# Saccharomyces cerevisiae YIL077C – PUP1 protein homolog

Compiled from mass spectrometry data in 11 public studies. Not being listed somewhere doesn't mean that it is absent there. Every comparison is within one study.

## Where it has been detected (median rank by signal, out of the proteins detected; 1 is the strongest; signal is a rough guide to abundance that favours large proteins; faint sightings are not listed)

cultured cells  rank 1900 of 3500 (7 studies, 1400 to 2900)

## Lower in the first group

37 °C vs 23 °C in wild type [mitochondria isolated from Saccharomyces cerevisiae YPH499 cells]: 2× (n=4)

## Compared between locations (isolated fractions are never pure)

Elo3-isolated ER membranes vs whole cell lysate [Saccharomyces cerevisiae cells expressing Elo3 bait grown in SCD complete medium]: 4.7× higher (n=3)
Rtn1-isolated ER membranes vs whole cell lysate [Saccharomyces cerevisiae cells expressing Rtn1 bait grown in SCD complete medium]: 4.4× higher (n=3)

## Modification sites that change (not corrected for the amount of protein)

S173 phosphorylation (P40508): rapamycin for 1 h vs untreated, in npr1 deletion cells [Saccharomyces cerevisiae cells grown in synthetic dextrose complete medium]: 1.5× higher (n=3)
S230 phosphorylation (P40508): rapamycin for 1 h vs untreated, in npr1 deletion cells [Saccharomyces cerevisiae cells grown in synthetic dextrose complete medium]: 2× higher (n=3)
S230 phosphorylation (P40508): 8 days of starvation vs exponential growth, both untreated [Saccharomyces cerevisiae cells grown in SD medium]: quantified only in day 8 untreated (n=3)